# SQSTM1/p62 co-immunoprecipitation versus control IgG in bafilomycin A1-treated trisomy 13 human HCT116 cells

HCT116 colon carcinoma cells with an extra copy of chromosome 13 were treated with bafilomycin A1. The drug inhibits the lysosomal V-ATPase and blocks autophagic turnover, so p62 and its cargo accumulate. p62 was immunoprecipitated and compared with a non-specific mouse IgG pull-down.

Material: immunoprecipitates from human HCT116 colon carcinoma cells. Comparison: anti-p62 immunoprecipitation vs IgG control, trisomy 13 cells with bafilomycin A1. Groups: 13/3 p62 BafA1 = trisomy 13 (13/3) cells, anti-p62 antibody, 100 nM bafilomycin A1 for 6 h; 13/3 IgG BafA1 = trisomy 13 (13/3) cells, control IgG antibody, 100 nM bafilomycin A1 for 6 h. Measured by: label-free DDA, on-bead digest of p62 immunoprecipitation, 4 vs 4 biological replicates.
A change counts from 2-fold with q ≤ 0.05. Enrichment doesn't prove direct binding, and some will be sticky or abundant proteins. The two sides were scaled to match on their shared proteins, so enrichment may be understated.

Of 851 proteins tested, 65 were enriched.

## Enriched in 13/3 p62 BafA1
{"Symbol": "SQSTM1", "Name": "Sequestosome-1", "Fold change": "1100-fold", "Replicates agreeing": "4/4"}
{"Symbol": "NIPSNAP2", "Name": "Protein NipSnap homolog 2", "Fold change": "45-fold", "Replicates agreeing": "4/4"}
{"Symbol": "WIPF2", "Name": "WAS/WASL-interacting protein family member 2", "Fold change": "8.8-fold", "Replicates agreeing": "4/4"}
{"Symbol": "NIPSNAP1", "Name": "Protein NipSnap homolog 1", "Fold change": "7.8-fold", "Replicates agreeing": "4/4"}
{"Symbol": "IMMT", "Name": "MICOS complex subunit MIC60", "Fold change": "5.5-fold", "Replicates agreeing": "4/4"}
{"Symbol": "HADHA", "Name": "Trifunctional enzyme subunit alpha, mitochondrial", "Fold change": "4.9-fold", "Replicates agreeing": "4/4"}
{"Symbol": "RPS27A", "Name": "Ubiquitin-ribosomal protein eS31 fusion protein", "Fold change": "4.4-fold", "Replicates agreeing": "4/4"}
{"Symbol": "GAPDH", "Name": "Glyceraldehyde-3-phosphate dehydrogenase", "Fold change": "3.6-fold", "Replicates agreeing": "4/4"}
{"Symbol": "OGT", "Name": "UDP-N-acetylglucosamine--peptide N-acetylglucosaminyltransferase 110 kDa subunit", "Fold change": "3.2-fold", "Replicates agreeing": "4/4"}
{"Symbol": "HSPB1", "Name": "Heat shock protein beta-1", "Fold change": "2.9-fold", "Replicates agreeing": "4/4"}
{"Symbol": "OCIAD2", "Name": "OCIA domain-containing protein 2", "Fold change": "2.5-fold", "Replicates agreeing": "4/4"}
{"Symbol": "HADHB", "Name": "Trifunctional enzyme subunit beta, mitochondrial", "Fold change": "2.4-fold", "Replicates agreeing": "4/4"}
{"Symbol": "AHNAK", "Name": "Neuroblast differentiation-associated protein AHNAK", "Fold change": "2.3-fold", "Replicates agreeing": "4/4"}
{"Symbol": "ZNF24", "Name": "Zinc finger protein 24", "Fold change": "2.2-fold", "Replicates agreeing": "4/4"}
{"Symbol": "ACSL3", "Name": "Fatty acid CoA ligase Acsl3", "Fold change": "2.1-fold", "Replicates agreeing": "4/4"}
{"Symbol": "ACSL5", "Name": "Long-chain-fatty-acid--CoA ligase 5", "Fold change": "2.1-fold", "Replicates agreeing": "4/4"}
{"Symbol": "FASN", "Name": "Fatty acid synthase", "Fold change": "2.1-fold", "Replicates agreeing": "4/4"}

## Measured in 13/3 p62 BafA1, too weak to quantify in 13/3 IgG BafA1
{"Gene": "TMEM160", "Protein name": "Transmembrane protein 160", "Replicates detected": "4/4"}
{"Gene": "MVP", "Protein name": "Major vault protein", "Replicates detected": "4/4"}
{"Gene": "TRIM21", "Protein name": "E3 ubiquitin-protein ligase TRIM21", "Replicates detected": "4/4"}
{"Gene": "SLC25A10", "Protein name": "Mitochondrial dicarboxylate carrier", "Replicates detected": "4/4"}
{"Gene": "NBR1", "Protein name": "Next to BRCA1 gene 1 protein", "Replicates detected": "4/4"}
{"Gene": "KEAP1", "Protein name": "Kelch-like ECH-associated protein 1", "Replicates detected": "4/4"}
{"Gene": "RPL36A", "Protein name": "Large ribosomal subunit protein eL42", "Replicates detected": "4/4"}
{"Gene": "CD44", "Protein name": "CD44 antigen", "Replicates detected": "4/4"}
{"Gene": "TAX1BP1", "Protein name": "Tax1-binding protein 1", "Replicates detected": "4/4"}
{"Gene": "SUCLG1", "Protein name": "Succinate--CoA ligase [ADP/GDP-forming] subunit alpha, mitochondrial", "Replicates detected": "4/4"}
{"Gene": "MT-ATP8", "Protein name": "ATP synthase F(0) complex subunit 8", "Replicates detected": "4/4"}
{"Gene": "NDUFA5", "Protein name": "NADH dehydrogenase [ubiquinone] 1 alpha subcomplex subunit 5", "Replicates detected": "4/4"}
{"Gene": "PARP4", "Protein name": "Protein mono-ADP-ribosyltransferase PARP4", "Replicates detected": "4/4"}
{"Gene": "PRKAR1A", "Protein name": "cAMP-dependent protein kinase type I-alpha regulatory subunit", "Replicates detected": "4/4"}
{"Gene": "PARP9", "Protein name": "Protein mono-ADP-ribosyltransferase PARP9", "Replicates detected": "4/4"}
{"Gene": "SPINT2", "Protein name": "Kunitz-type protease inhibitor 2", "Replicates detected": "4/4"}
{"Gene": "HLA-C", "Protein name": "HLA class I histocompatibility antigen, C alpha chain", "Replicates detected": "4/4"}
{"Gene": "NCOA4", "Protein name": "Nuclear receptor coactivator 4", "Replicates detected": "4/4"}
{"Gene": "MAZ", "Protein name": "Myc-associated zinc finger protein", "Replicates detected": "4/4"}
{"Gene": "TANC1", "Protein name": "Protein TANC1", "Replicates detected": "4/4"}
{"Gene": "CAD", "Protein name": "Multifunctional protein CAD", "Replicates detected": "4/4"}
{"Gene": "ELOC", "Protein name": "Elongin-C", "Replicates detected": "4/4"}
{"Gene": "GPC1", "Protein name": "Glypican-1", "Replicates detected": "4/4"}
{"Gene": "FAT1", "Protein name": "Protocadherin Fat 1", "Replicates detected": "4/4"}
{"Gene": "MTPAP", "Protein name": "Poly(A) RNA polymerase, mitochondrial", "Replicates detected": "4/4"}
{"Gene": "NDUFS2", "Protein name": "NADH dehydrogenase [ubiquinone] iron-sulfur protein 2, mitochondrial", "Replicates detected": "4/4"}
{"Gene": "MRPL10", "Protein name": "Large ribosomal subunit protein uL10m", "Replicates detected": "4/4"}
{"Gene": "CISD3", "Protein name": "CDGSH iron-sulfur domain-containing protein 3, mitochondrial", "Replicates detected": "4/4"}
{"Gene": "CTSZ", "Protein name": "Cathepsin Z", "Replicates detected": "4/4"}
{"Gene": "CISD2", "Protein name": "CDGSH iron-sulfur domain-containing protein 2", "Replicates detected": "4/4"}
{"Gene": "OSBPL8", "Protein name": "Oxysterol-binding protein-related protein 8", "Replicates detected": "4/4"}
{"Gene": "SLC35E1", "Protein name": "Solute carrier family 35 member E1", "Replicates detected": "4/4"}
{"Gene": "STAT1", "Protein name": "Signal transducer and activator of transcription 1-alpha/beta", "Replicates detected": "4/4"}
{"Gene": "MBD3", "Protein name": "Methyl-CpG-binding domain protein 3", "Replicates detected": "4/4"}
{"Gene": "COPB1", "Protein name": "Coatomer subunit beta", "Replicates detected": "4/4"}
{"Gene": "ARID1B", "Protein name": "AT-rich interactive domain-containing protein 1B", "Replicates detected": "4/4"}
{"Gene": "GART", "Protein name": "Trifunctional purine biosynthetic protein adenosine-3", "Replicates detected": "4/4"}
{"Gene": "TRIM25", "Protein name": "E3 ubiquitin/ISG15 ligase TRIM25", "Replicates detected": "4/4"}
{"Gene": "NDUFS5", "Protein name": "NADH dehydrogenase [ubiquinone] iron-sulfur protein 5", "Replicates detected": "4/4"}
{"Gene": "VDAC3", "Protein name": "Non-selective voltage-gated ion channel VDAC3", "Replicates detected": "4/4"}
{"Gene": "NDUFA9", "Protein name": "NADH dehydrogenase [ubiquinone] 1 alpha subcomplex subunit 9, mitochondrial", "Replicates detected": "4/4"}
{"Gene": "CPOX", "Protein name": "Oxygen-dependent coproporphyrinogen-III oxidase, mitochondrial", "Replicates detected": "4/4"}
{"Gene": "IGF2BP3", "Protein name": "Insulin-like growth factor 2 mRNA-binding protein 3", "Replicates detected": "4/4"}
{"Gene": "TPI1", "Protein name": "Triosephosphate isomerase", "Replicates detected": "4/4"}
{"Gene": "WASL", "Protein name": "Actin nucleation-promoting factor WASL", "Replicates detected": "4/4"}
{"Gene": "MRPS9", "Protein name": "Small ribosomal subunit protein uS9m", "Replicates detected": "4/4"}
{"Gene": "CAMK2D", "Protein name": "Calcium/calmodulin-dependent protein kinase type II subunit delta", "Replicates detected": "4/4"}
{"Gene": "ATXN2L", "Protein name": "Ataxin-2-like protein", "Replicates detected": "4/4"}

Many enriched proteins are mitochondrial. They include the trifunctional enzyme subunits HADHA and HADHB and the MICOS subunit IMMT, while the complex I subunits NDUFA5, NDUFS2 and NDUFS5, SUCLG1 and MT-ATP8 were detected only with the p62 antibody. Known p62 partners NBR1, KEAP1, TAX1BP1 and TRIM21 are also present.